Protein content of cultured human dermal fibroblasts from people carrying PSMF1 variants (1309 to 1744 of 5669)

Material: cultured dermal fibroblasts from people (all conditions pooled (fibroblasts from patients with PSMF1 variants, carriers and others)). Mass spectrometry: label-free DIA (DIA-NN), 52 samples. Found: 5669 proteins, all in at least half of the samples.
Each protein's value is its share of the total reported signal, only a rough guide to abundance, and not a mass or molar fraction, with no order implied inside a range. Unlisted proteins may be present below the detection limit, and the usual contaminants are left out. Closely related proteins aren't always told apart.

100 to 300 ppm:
  ABI1, Abl interactor 1 [Q8IZP0]
  ACO1, Cytoplasmic aconitate hydratase [P21399]
  ACOT1, Acyl-coenzyme A thioesterase 1 [Q86TX2]
  ADAMTSL4, ADAMTS-like protein 4 [Q6UY14]
  ADSS2, Adenylosuccinate synthetase isozyme 2 [P30520]
  ALCAM, CD166 antigen [Q13740]
  ALDH1A3, Retinaldehyde dehydrogenase 3 [P47895]
  ANXA3, Annexin A3 [P12429]
  AP1B1, AP-1 complex subunit beta-1 [Q10567]
  AP3D1, AP-3 complex subunit delta-1 [O14617]
  ARF5, ADP-ribosylation factor 5 [P84085]
  ATP1B1, Sodium/potassium-transporting ATPase subunit beta-1 [P05026]
  BPNT1, 3'(2'),5'-bisphosphate nucleotidase 1 [O95861]
  CAMK2G, Calcium/calmodulin-dependent protein kinase type II subunit gamma [Q13555]
  CAP2, Adenylyl cyclase-associated protein 2 [P40123]
  CAT, Catalase [P04040]
  CBX3, Chromobox protein homolog 3 [Q13185]
  CCDC124, Coiled-coil domain-containing protein 124 [Q96CT7]
  CCDC144A, Coiled-coil domain-containing protein 144A [A2RUR9]
  CHMP2A, Charged multivesicular body protein 2a [O43633]
  CHMP4B, Charged multivesicular body protein 4b [Q9H444]
  CISD2, CDGSH iron-sulfur domain-containing protein 2 [Q8N5K1]
  COLGALT1, Procollagen galactosyltransferase 1 [Q8NBJ5]
  COPE, Coatomer subunit epsilon [O14579]
  CPPED1, Serine/threonine-protein phosphatase CPPED1 [Q9BRF8]
  CREG1, Protein CREG1 [O75629]
  CYRIB, CYFIP-related Rac1 interactor B [Q9NUQ9]
  DCTN3, Dynactin subunit 3 [O75935]
  DNAJA1, DnaJ homolog subfamily A member 1 [P31689]
  DPP3, Dipeptidyl peptidase 3 [Q9NY33]
  DYNLL1/DYNLL2, Dynein light chain 1, cytoplasmic [P63167]
  ECM1, Extracellular matrix protein 1 [Q16610]
  EIF1AY/EIF1AX, Eukaryotic translation initiation factor 1A, Y-chromosomal [O14602]
  EIF3F, Eukaryotic translation initiation factor 3 subunit F [O00303]
  ENAH, Protein enabled homolog [Q8N8S7]
  ENOPH1, Enolase-phosphatase E1 [Q9UHY7]
  EPN1, Epsin-1 [Q9Y6I3]
  ERAP1, Endoplasmic reticulum aminopeptidase 1 [Q9NZ08]
  ERLIN1, Erlin-1 [O75477]
  EXOC2, Exocyst complex component 2 [Q96KP1]
  FAF2, FAS-associated factor 2 [Q96CS3]
  FAH, Fumarylacetoacetase [P16930]
  FAM98A, Protein FAM98A [Q8NCA5]
  FARP1, FERM, ARHGEF and pleckstrin domain-containing protein 1 [Q9Y4F1]
  FARSA, Phenylalanine--tRNA ligase alpha subunit [Q9Y285]
  FARSB, Phenylalanine--tRNA ligase beta subunit [Q9NSD9]
  FASN, Fatty acid synthase [P49327]
  FER, Tyrosine-protein kinase Fer [P16591]
  GBF1, Golgi-specific brefeldin A-resistance guanine nucleotide exchange factor 1 [Q92538]
  GGH, Gamma-glutamyl hydrolase [Q92820]
  GJA1, Gap junction alpha-1 protein [P17302]
  GMFB, Glia maturation factor beta [P60983]
  GMPPA, Mannose-1-phosphate guanylyltransferase regulatory subunit alpha [Q96IJ6]
  GNAQ, Guanine nucleotide-binding protein G(q) subunit alpha [P50148]
  GNPDA1, Glucosamine-6-phosphate deaminase 1 [P46926]
  HAGH, Hydroxyacylglutathione hydrolase, mitochondrial [Q16775]
  HIBADH, 3-hydroxyisobutyrate dehydrogenase, mitochondrial [P31937]
  HLA-B, HLA class I histocompatibility antigen, B alpha chain [P01889]
  HMGA1, High mobility group protein HMG-I/HMG-Y [P17096]
  HMGN3, High mobility group nucleosome-binding domain-containing protein 3 [Q15651]
  HNRNPH1, Heterogeneous nuclear ribonucleoprotein H [P31943]
  HNRNPH3, Heterogeneous nuclear ribonucleoprotein H3 [P31942]
  IKBIP, Inhibitor of nuclear factor kappa-B kinase-interacting protein [Q70UQ0]
  IPO9, Importin-9 [Q96P70]
  ITGA4, Integrin alpha-4 [P13612]
  ITPA, Inosine triphosphate pyrophosphatase [Q9BY32]
  KRT7, Keratin, type II cytoskeletal 7 [P08729]
  KTN1, Kinectin [Q86UP2]
  LAMA2, Laminin subunit alpha-2 [P24043]
  LAMB2, Laminin subunit beta-2 [P55268]
  LAMTOR1, Ragulator complex protein LAMTOR1 [Q6IAA8]
  LAMTOR3, Ragulator complex protein LAMTOR3 [Q9UHA4]
  LRRC15, Leucine-rich repeat-containing protein 15 [Q8TF66]
  LRRC47, Leucine-rich repeat-containing protein 47 [Q8N1G4]
  MCTS1, Malignant T-cell-amplified sequence 1 [Q9ULC4]
  MMP2, 72 kDa type IV collagenase [P08253]
  MT2A, Metallothionein-2 [P02795]
  MTCH2, Mitochondrial carrier homolog 2 [Q9Y6C9]
  MYD88, Myeloid differentiation primary response protein MyD88 [Q99836]
  MYO6, Unconventional myosin-VI [Q9UM54]
  NAP1L4, Nucleosome assembly protein 1-like 4 [Q99733]
  NCKAP1, Nck-associated protein 1 [Q9Y2A7]
  NIBAN1, Protein Niban 1 [Q9BZQ8]
  NID1, Nidogen-1 [P14543]
  NIPSNAP3A, Protein NipSnap homolog 3A [Q9UFN0]
  NIT1, Deaminated glutathione amidase [Q86X76]
  NIT2, Omega-amidase NIT2 [Q9NQR4]
  NOMO1/NOMO2, BOS complex subunit NOMO1 [Q15155]
  NUCB1, Nucleobindin-1 [Q02818]
  OPA1, Dynamin-like GTPase OPA1, mitochondrial [O60313]
  PABPC4, Polyadenylate-binding protein 4 [Q13310]
  PAK1/PAK2, Serine/threonine-protein kinase PAK 1 [Q13153]
  PCOLCE, Procollagen C-endopeptidase enhancer 1 [Q15113]
  PDGFRB, Platelet-derived growth factor receptor beta [P09619]
  PDHB, Pyruvate dehydrogenase E1 component subunit beta, mitochondrial [P11177]
  PEA15, Astrocytic phosphoprotein PEA-15 [Q15121]
  PITPNB, Phosphatidylinositol transfer protein beta isoform [P48739]
  PLGRKT, Plasminogen receptor (KT) [Q9HBL7]
  PLSCR3, Phospholipid scramblase 3 [Q9NRY6]
  POGLUT3, Protein O-glucosyltransferase 3 [Q7Z4H8]
  POSTN, Periostin [Q15063]
  PPL, Periplakin [O60437]
  PRKAA1, 5'-AMP-activated protein kinase catalytic subunit alpha-1 [Q13131]
  PRKAG1, 5'-AMP-activated protein kinase subunit gamma-1 [P54619]
  PRRC1, Protein PRRC1 [Q96M27]
  PSPH, Phosphoserine phosphatase [P78330]
  PTPN11, Tyrosine-protein phosphatase non-receptor type 11 [Q06124]
  QDPR, Dihydropteridine reductase [P09417]
  RAB5B, Ras-related protein Rab-5B [P61020]
  RCC2, Protein RCC2 [Q9P258]
  RDH11, Retinol dehydrogenase 11 [Q8TC12]
  RER1, Protein RER1 [O15258]
  RIC1, Guanine nucleotide exchange factor subunit RIC1 [Q4ADV7]
  RP2, Protein XRP2 [O75695]
  RRAGC, Ras-related GTP-binding protein C [Q9HB90]
  S100A16, Protein S100-A16 [Q96FQ6]
  SDCBP, Syntenin-1 [O00560]
  SEC24C, Protein transport protein Sec24C [P53992]
  SEC62, Translocation protein SEC62 [Q99442]
  SELENBP1, Methanethiol oxidase [Q13228]
  SFXN3, Sideroflexin-3 [Q9BWM7]
  SH3BGRL, Adapter SH3BGRL [O75368]
  SH3GL1, Endophilin-A2 [Q99961]
  SLC12A6/SLC12A4, Solute carrier family 12 member 6 [Q9UHW9]
  SLC44A1, Choline transporter-like protein 1 [Q8WWI5]
  SLC44A2, Choline transporter-like protein 2 [Q8IWA5]
  SLIT2, Slit homolog 2 protein [O94813]
  SNX11, Sorting nexin-11 [Q9Y5W9]
  SPART, Spartin [Q8N0X7]
  SRPRB, Signal recognition particle receptor subunit beta [Q9Y5M8]
  STMN1, Stathmin [P16949]
  SUCLG1, Succinate--CoA ligase [ADP/GDP-forming] subunit alpha, mitochondrial [P53597]
  SUMF2, Inactive C-alpha-formylglycine-generating enzyme 2 [Q8NBJ7]
  SUMO2, Small ubiquitin-related modifier 2 [P61956]
  SYNE2, Nesprin-2 [Q8WXH0]
  TARDBP, TAR DNA-binding protein 43 [Q13148]
  TAX1BP3, Tax1-binding protein 3 [O14907]
  TBCB, Tubulin-folding cofactor B [Q99426]
  TIMP3, Metalloproteinase inhibitor 3 [P35625]
  TJP1, Tight junction protein 1 [Q07157]
  TMBIM6, Bax inhibitor 1 [P55061]
  TMOD3, Tropomodulin-3 [Q9NYL9]
  TP53I3, Quinone oxidoreductase PIG3 [Q53FA7]
  TPD52L1, Tumor protein D53 [Q16890]
  TRAM1, Translocating chain-associated membrane protein 1 [Q15629]
  TRIM25, E3 ubiquitin/ISG15 ligase TRIM25 [Q14258]
  TYMP, Thymidine phosphorylase [P19971]
  UBA2, SUMO-activating enzyme subunit 2 [Q9UBT2]
  UBA5, Ubiquitin-like modifier-activating enzyme 5 [Q9GZZ9]
  UBTF, Nucleolar transcription factor 1 [P17480]
  UMPS, Uridine 5'-monophosphate synthase [P11172]
  VAMP3, Vesicle-associated membrane protein 3 [Q15836]
  VBP1, Prefoldin subunit 3 [P61758]
  VPS25, Vacuolar protein-sorting-associated protein 25 [Q9BRG1]
  VPS41, Vacuolar protein sorting-associated protein 41 homolog [P49754]
  XPO1, Exportin-1 [O14980]
  XPOT, Exportin-T [O43592]
  ZMPSTE24, CAAX prenyl protease 1 homolog [O75844]

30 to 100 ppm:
  ABCE1, ATP-binding cassette sub-family E member 1 [P61221]
  ABCF1, ATP-binding cassette sub-family F member 1 [Q8NE71]
  ACAD9, Complex I assembly factor ACAD9, mitochondrial [Q9H845]
  ACOT7, Cytosolic acyl coenzyme A thioester hydrolase [O00154]
  ACP2, Lysosomal acid phosphatase [P11117]
  ACSL3, Fatty acid CoA ligase Acsl3 [O95573]
  ADK, Adenosine kinase [P55263]
  ADRA2A, Alpha-2A adrenergic receptor [P08913]
  AFG3L2, Mitochondrial inner membrane m-AAA protease component AFG3L2 [Q9Y4W6]
  AGA, N(4)-(beta-N-acetylglucosaminyl)-L-asparaginase [P20933]
  AGO2, Protein argonaute-2 [Q9UKV8]
  AIDA, Axin interactor, dorsalization-associated protein [Q96BJ3]
  AIP, AH receptor-interacting protein [O00170]
  AK2, Adenylate kinase 2, mitochondrial [P54819]
  AKAP12, A-kinase anchor protein 12 [Q02952]
  ALDH3A2, Aldehyde dehydrogenase family 3 member A2 [P51648]
  ALG2, Alpha-1,3/1,6-mannosyltransferase ALG2 [Q9H553]
  AP3M1, AP-3 complex subunit mu-1 [Q9Y2T2]
  ARHGAP17, Rho GTPase-activating protein 17 [Q68EM7]
  ARHGEF2, Rho guanine nucleotide exchange factor 2 [Q92974]
  ARHGEF7, Rho guanine nucleotide exchange factor 7 [Q14155]
  ARIH1, E3 ubiquitin-protein ligase ARIH1 [Q9Y4X5]
  ARMCX3, Armadillo repeat-containing X-linked protein 3 [Q9UH62]
  ASL, Argininosuccinate lyase [P04424]
  ATG5, Autophagy protein 5 [Q9H1Y0]
  ATP11A, Phospholipid-transporting ATPase IH [P98196]
  ATP2B1, Plasma membrane calcium-transporting ATPase 1 [P20020]
  ATP5ME, ATP synthase F(0) complex subunit e, mitochondrial [P56385]
  ATP6AP1, V-type proton ATPase subunit S1 [Q15904]
  ATP6V1C1, V-type proton ATPase subunit C 1 [P21283]
  B2M, Beta-2-microglobulin [P61769]
  BLMH, Bleomycin hydrolase [Q13867]
  BPNT2, Golgi-resident adenosine 3',5'-bisphosphate 3'-phosphatase [Q9NX62]
  CAB39, Calcium-binding protein 39 [Q9Y376]
  CAD, Multifunctional protein CAD [P27708]
  CALM1/CALM2/CALM3, Calmodulin-1 [P0DP23]
  CAPRIN1, Caprin-1 [Q14444]
  CCDC47, PAT complex subunit CCDC47 [Q96A33]
  CCDC6, Coiled-coil domain-containing protein 6 [Q16204]
  CD9, CD9 antigen [P21926]
  CDC42BPB, Serine/threonine-protein kinase MRCK beta [Q9Y5S2]
  CDH11, Cadherin-11 [P55287]
  CES1, Liver carboxylesterase 1 [P23141]
  CHID1, Chitinase domain-containing protein 1 [Q9BWS9]
  CHMP3, Charged multivesicular body protein 3 [Q9Y3E7]
  CHMP6, Charged multivesicular body protein 6 [Q96FZ7]
  CKAP5, Cytoskeleton-associated protein 5 [Q14008]
  CLIP1, CAP-Gly domain-containing linker protein 1 [P30622]
  CNPY2, Protein canopy homolog 2 [Q9Y2B0]
  COL11A1, Collagen alpha-1(XI) chain [P12107]
  COL15A1, Collagen alpha-1(XV) chain [P39059]
  COL16A1, Collagen alpha-1(XVI) chain [Q07092]
  COPS2, COP9 signalosome complex subunit 2 [P61201]
  COPS8, COP9 signalosome complex subunit 8 [Q99627]
  CPD, Carboxypeptidase D [O75976]
  CSDE1, Cold shock domain-containing protein E1 [O75534]
  CSNK2A1, Casein kinase II subunit alpha [P68400]
  CTBS, Di-N-acetylchitobiase [Q01459]
  CTPS1, CTP synthase 1 [P17812]
  CTPS2, CTP synthase 2 [Q9NRF8]
  CUL4B, Cullin-4B [Q13620]
  DAG1, Dystroglycan 1 [Q14118]
  DDX19A/DDX19B, ATP-dependent RNA helicase DDX19A [Q9NUU7]
  DDX5, Probable ATP-dependent RNA helicase DDX5 [P17844]
  DDX6, Probable ATP-dependent RNA helicase DDX6 [P26196]
  DENR, Density-regulated protein [O43583]
  DHRS4, Dehydrogenase/reductase SDR family member 4 [Q9BTZ2]
  DHRS7B, Dehydrogenase/reductase SDR family member 7B [Q6IAN0]
  DHX36, ATP-dependent DNA/RNA helicase DHX36 [Q9H2U1]
  DMD, Dystrophin [P11532]
  DNAJA2, DnaJ homolog subfamily A member 2 [O60884]
  DNASE2, Deoxyribonuclease-2-alpha [O00115]
  DNM1, Dynamin-1 [Q05193]
  DNM1L, Dynamin-1-like protein [O00429]
  DNPEP, Aspartyl aminopeptidase [Q9ULA0]
  DOCK1, Dedicator of cytokinesis protein 1 [Q14185]
  DPM1, Dolichol-phosphate mannosyltransferase subunit 1 [O60762]
  DPP9, Dipeptidyl peptidase 9 [Q86TI2]
  DRG2, Developmentally-regulated GTP-binding protein 2 [P55039]
  DUSP3, Dual specificity protein phosphatase 3 [P51452]
  DYNLT1, Dynein light chain Tctex-type 1 [P63172]
  ECHDC1, Ethylmalonyl-CoA decarboxylase [Q9NTX5]
  EDF1, Endothelial differentiation-related factor 1 [O60869]
  EFTUD2, 116 kDa U5 small nuclear ribonucleoprotein component [Q15029]
  EHD4, EH domain-containing protein 4 [Q9H223]
  EIF1AX, Eukaryotic translation initiation factor 1A, X-chromosomal [P47813]
  EIF3G, Eukaryotic translation initiation factor 3 subunit G [O75821]
  EIF3H, Eukaryotic translation initiation factor 3 subunit H [O15372]
  EIF3L, Eukaryotic translation initiation factor 3 subunit L [Q9Y262]
  ELOB, Elongin-B [Q15370]
  ELOC, Elongin-C [Q15369]
  EMC1, ER membrane protein complex subunit 1 [Q8N766]
  EPS15, Epidermal growth factor receptor substrate 15 [P42566]
  ERO1B/ERO1A, ERO1-like protein beta [Q86YB8]
  EWSR1, RNA-binding protein EWS [Q01844]
  FAM3C, Protein FAM3C [Q92520]
  FBXL8, F-box/LRR-repeat protein 8 [Q96CD0]
  FHL3, Four and a half LIM domains protein 3 [Q13643]
  FKBP7, Peptidyl-prolyl cis-trans isomerase FKBP7 [Q9Y680]
  FLOT2, Flotillin-2 [Q14254]
  FN3K, Fructosamine-3-kinase [Q9H479]
  FOCAD, Focadhesin [Q5VW36]
  FXR1, RNA-binding protein FXR1 [P51114]
  GALK1, Galactokinase [P51570]
  GART, Trifunctional purine biosynthetic protein adenosine-3 [P22102]
  GBP1, Guanylate-binding protein 1 [P32455]
  GFUS, GDP-L-fucose synthase [Q13630]
  GGCT, Gamma-glutamylcyclotransferase [O75223]
  GGPS1, Geranylgeranyl pyrophosphate synthase [O95749]
  GIPC1, PDZ domain-containing protein GIPC1 [O14908]
  GLIPR2, Golgi-associated plant pathogenesis-related protein 1 [Q9H4G4]
  GORASP2, Golgi reassembly-stacking protein 2 [Q9H8Y8]
  GPC6, Glypican-6 [Q9Y625]
  GPX4, Phospholipid hydroperoxide glutathione peroxidase GPX4 [P36969]
  GPX7, Glutathione peroxidase 7 [Q96SL4]
  GRAMD2B, GRAM domain-containing protein 2B [Q96HH9]
  GRB2, Growth factor receptor-bound protein 2 [P62993]
  GSDME, Gasdermin-E [O60443]
  GSTK1, Glutathione S-transferase kappa 1 [Q9Y2Q3]
  GTF3C1, General transcription factor 3C polypeptide 1 [Q12789]
  GUK1, Guanylate kinase [Q16774]
  GUSB, Beta-glucuronidase [P08236]
  HACD3, Very-long-chain (3R)-3-hydroxyacyl-CoA dehydratase 3 [Q9P035]
  HAPLN1, Hyaluronan and proteoglycan link protein 1 [P10915]
  HCCS, Holocytochrome c-type synthase [P53701]
  HEBP2, Heme-binding protein 2 [Q9Y5Z4]
  HGS, Hepatocyte growth factor-regulated tyrosine kinase substrate [O14964]
  HMCN1, Hemicentin-1 [Q96RW7]
  HMGB2, High mobility group protein B2 [P26583]
  HMGN1, Non-histone chromosomal protein HMG-14 [P05114]
  HNRNPF, Heterogeneous nuclear ribonucleoprotein F [P52597]
  HNRNPUL1, Heterogeneous nuclear ribonucleoprotein U-like protein 1 [Q9BUJ2]
  HS1BP3, HCLS1-binding protein 3 [Q53T59]
  IAH1, Isoamyl acetate-hydrolyzing esterase 1 homolog [Q2TAA2]
  IDUA, Alpha-L-iduronidase [P35475]
  IGFBP5, Insulin-like growth factor-binding protein 5 [P24593]
  ILVBL, 2-hydroxyacyl-CoA lyase 2 [A1L0T0]
  IST1, IST1 homolog [P53990]
  KANK2, KN motif and ankyrin repeat domain-containing protein 2 [Q63ZY3]
  KARS1, Lysine--tRNA ligase [Q15046]
  KHSRP, Far upstream element-binding protein 2 [Q92945]
  KPNA5/KPNA6/KPNA1, Importin subunit alpha-6 [O15131]
  KPNA6, Importin subunit alpha-7 [O60684]
  L3HYPDH, Trans-3-hydroxy-L-proline dehydratase [Q96EM0]
  LAMTOR4, Ragulator complex protein LAMTOR4 [Q0VGL1]
  LCLAT1, Lysocardiolipin acyltransferase 1 [Q6UWP7]
  LPCAT3, Lysophospholipid acyltransferase 5 [Q6P1A2]
  LRPPRC, Leucine-rich PPR motif-containing protein, mitochondrial [P42704]
  LSS, Lanosterol synthase [P48449]
  MAGED2, Melanoma-associated antigen D2 [Q9UNF1]
  MAGOH/MAGOHB, Protein mago nashi homolog [P61326]
  MAGT1, Dolichyl-diphosphooligosaccharide--protein glycosyltransferase subunit MAGT1 [Q9H0U3]
  MAP1A, Microtubule-associated protein 1A [P78559]
  MAP1S, Microtubule-associated protein 1S [Q66K74]
  MAP2K1, Dual specificity mitogen-activated protein kinase kinase 1 [Q02750]
  MAT2B, Methionine adenosyltransferase 2 subunit beta [Q9NZL9]
  MGMT, Methylated-DNA--protein-cysteine methyltransferase [P16455]
  MOB4, MOB-like protein phocein [Q9Y3A3]
  MRE11, Double-strand break repair protein MRE11 [P49959]
  MSRB3, Methionine-R-sulfoxide reductase B3 [Q8IXL7]
  MVB12A, Multivesicular body subunit 12A [Q96EY5]
  MYL12A/MYL9, Myosin regulatory light chain 12A [P19105]
  MYO1E, Unconventional myosin-Ie [Q12965]
  NAA10, N-alpha-acetyltransferase 10 [P41227]
  NAMPT, Nicotinamide phosphoribosyltransferase [P43490]
  NCDN, Neurochondrin [Q9UBB6]
  NDUFA6, NADH dehydrogenase [ubiquinone] 1 alpha subcomplex subunit 6 [P56556]
  NDUFA8, NADH dehydrogenase [ubiquinone] 1 alpha subcomplex subunit 8 [P51970]
  NDUFB4, NADH dehydrogenase [ubiquinone] 1 beta subcomplex subunit 4 [O95168]
  NDUFS1, NADH-ubiquinone oxidoreductase 75 kDa subunit, mitochondrial [P28331]
  NDUFS4, NADH dehydrogenase [ubiquinone] iron-sulfur protein 4, mitochondrial [O43181]
  NECAP2, Adaptin ear-binding coat-associated protein 2 [Q9NVZ3]
  NFIB/NFIC/NFIX, Nuclear factor 1 B-type [O00712]
  NFS1, Cysteine desulfurase [Q9Y697]
  NOP56, Nucleolar protein 56 [O00567]
  NOP58, Nucleolar protein 58 [Q9Y2X3]
  NPEPL1, Probable aminopeptidase NPEPL1 [Q8NDH3]
  NPLOC4, Nuclear protein localization protein 4 homolog [Q8TAT6]
  NSFL1C, NSFL1 cofactor p47 [Q9UNZ2]
  NXN, Nucleoredoxin [Q6DKJ4]
  ODR4, Protein odr-4 homolog [Q5SWX8]
  OSBPL8, Oxysterol-binding protein-related protein 8 [Q9BZF1]
  P3H3, Prolyl 3-hydroxylase 3 [Q8IVL6]
  PACSIN2, Protein kinase C and casein kinase substrate in neurons protein 2 [Q9UNF0]
  PCBD1, Pterin-4-alpha-carbinolamine dehydratase [P61457]
  PDHA1, Pyruvate dehydrogenase E1 component subunit alpha, somatic form, mitochondrial [P08559]
  PDPR, Pyruvate dehydrogenase phosphatase regulatory subunit, mitochondrial [Q8NCN5]
  PEF1, Peflin [Q9UBV8]
  PGM2, Phosphopentomutase [Q96G03]
  PI4KA, Phosphatidylinositol 4-kinase alpha [P42356]
  PITHD1, PITH domain-containing protein 1 [Q9GZP4]
  PITPNA, Phosphatidylinositol transfer protein alpha isoform [Q00169]
  PLAA, Phospholipase A-2-activating protein [Q9Y263]
  PLPBP, Pyridoxal phosphate homeostasis protein [O94903]
  PPCS, Phosphopantothenate--cysteine ligase [Q9HAB8]
  PPM1G, Protein phosphatase 1G [O15355]
  PPP3CA, Protein phosphatase 3 catalytic subunit alpha [Q08209]
  PPP5C, Serine/threonine-protein phosphatase 5 [P53041]
  PSMB9, Proteasome subunit beta type-9 [P28065]
  PTPN1, Tyrosine-protein phosphatase non-receptor type 1 [P18031]
  PTTG1IP, Pituitary tumor-transforming gene 1 protein-interacting protein [P53801]
  QARS1, Glutamine--tRNA ligase [P47897]
  RAB12, Ras-related protein Rab-12 [Q6IQ22]
  RAB13, Ras-related protein Rab-13 [P51153]
  RAB34, Ras-related protein Rab-34 [Q9BZG1]
  RAB3A, Ras-related protein Rab-3A [P20336]
  RAB9A, Ras-related protein Rab-9A [P51151]
  RALY, RNA-binding protein Raly [Q9UKM9]
  RBM3, RNA-binding protein 3 [P98179]
  RCC1, Regulator of chromosome condensation [P18754]
  RO60, RNA-binding protein RO60 [P10155]
  RPS6KA3, Ribosomal protein S6 kinase alpha-3 [P51812]
  RTCA, RNA 3'-terminal phosphate cyclase [O00442]
  SACM1L, Phosphatidylinositol-3-phosphatase SAC1 [Q9NTJ5]
  SAFB2/SAFB, Scaffold attachment factor B2 [Q14151]
  SAMM50, Sorting and assembly machinery component 50 homolog [Q9Y512]
  SAR1B, Small COPII coat GTPase SAR1B [Q9Y6B6]
  SCCPDH, Saccharopine dehydrogenase-like oxidoreductase [Q8NBX0]
  SCFD1, Sec1 family domain-containing protein 1 [Q8WVM8]
  SCPEP1, Retinoid-inducible serine carboxypeptidase [Q9HB40]
  SDF2, Stromal cell-derived factor 2 [Q99470]
  SDSL, Serine dehydratase-like [Q96GA7]
  SEPTIN8, Septin-8 [Q92599]
  SF1, Splicing factor 1 [Q15637]
  SF3A1, Splicing factor 3A subunit 1 [Q15459]
  SF3B1, Splicing factor 3B subunit 1 [O75533]
  SF3B3, Splicing factor 3B subunit 3 [Q15393]
  SFXN1, Sideroflexin-1 [Q9H9B4]
  SIRT2, NAD-dependent protein deacetylase sirtuin-2 [Q8IXJ6]
  SKIC3, Superkiller complex protein 3 [Q6PGP7]
  SKIC8, Superkiller complex protein 8 [Q9GZS3]
  SLC39A7, Zinc transporter SLC39A7 [Q92504]
  SMC3, Structural maintenance of chromosomes protein 3 [Q9UQE7]
  SMTN, Smoothelin [P53814]
  SNF8, Vacuolar-sorting protein SNF8 [Q96H20]
  SNRNP70, U1 small nuclear ribonucleoprotein 70 kDa [P08621]
  SNRPGP15/SNRPG, Putative small nuclear ribonucleoprotein G-like protein 15 [A8MWD9]
  SNU13, NHP2-like protein 1 [P55769]
  SNX2, Sorting nexin-2 [O60749]
  SNX4, Sorting nexin-4 [O95219]
  SPON1, Spondin-1 [Q9HCB6]
  SPPL2A, Signal peptide peptidase-like 2A [Q8TCT8]
  SQOR, Sulfide:quinone oxidoreductase, mitochondrial [Q9Y6N5]
  SRPRA, Signal recognition particle receptor subunit alpha [P08240]
  SRSF4, Serine/arginine-rich splicing factor 4 [Q08170]
  SRSF9, Serine/arginine-rich splicing factor 9 [Q13242]
  STK24, Serine/threonine-protein kinase 24 [Q9Y6E0]
  STXBP1, Syntaxin-binding protein 1 [P61764]
  STXBP3, Syntaxin-binding protein 3 [O00186]
  SUCLG2, Succinate--CoA ligase [GDP-forming] subunit beta, mitochondrial [Q96I99]
  SUGT1, Protein SGT1 homolog [Q9Y2Z0]
  TAF15, TATA-binding protein-associated factor 2N [Q92804]
  TBC1D9B, TBC1 domain family member 9B [Q66K14]
  TCEA1, Transcription elongation factor A protein 1 [P23193]
  TCIRG1, V-type proton ATPase 116 kDa subunit a 3 [Q13488]
  TIMP1, Metalloproteinase inhibitor 1 [P01033]
  TMEM33, Transmembrane protein 33 [P57088]
  TMPO, Lamina-associated polypeptide 2, isoform alpha [P42166]
  TNPO1, Transportin-1 [Q92973]
  TOMM40, Mitochondrial import receptor subunit TOM40 homolog [O96008]
  TPP2, Tripeptidyl-peptidase 2 [P29144]
  TPR, Nucleoprotein TPR [P12270]
  TRIM28, Transcription intermediary factor 1-beta [Q13263]
  TRIOBP, TRIO and F-actin-binding protein [Q9H2D6]
  TRIP6, Thyroid receptor-interacting protein 6 [Q15654]
  TRNT1, CCA tRNA nucleotidyltransferase 1, mitochondrial [Q96Q11]
  UAP1, UDP-N-acetylhexosamine pyrophosphorylase [Q16222]
  UBA3, NEDD8-activating enzyme E1 catalytic subunit [Q8TBC4]
  UBA6, Ubiquitin-like modifier-activating enzyme 6 [A0AVT1]
  UBAP2L, Ubiquitin-associated protein 2-like [Q14157]
  UCHL5, Ubiquitin carboxyl-terminal hydrolase isozyme L5 [Q9Y5K5]
  UQCRFS1, Cytochrome b-c1 complex subunit Rieske, mitochondrial [P47985]
  UROD, Uroporphyrinogen decarboxylase [P06132]
  USP15, Ubiquitin carboxyl-terminal hydrolase 15 [Q9Y4E8]
  USP9Y/USP9X, Ubiquitin carboxyl-terminal hydrolase 9Y [O00507]
  VAMP7, Vesicle-associated membrane protein 7 [P51809]
  WASHC3, WASH complex subunit 3 [Q9Y3C0]
  XPO7, Exportin-7 [Q9UIA9]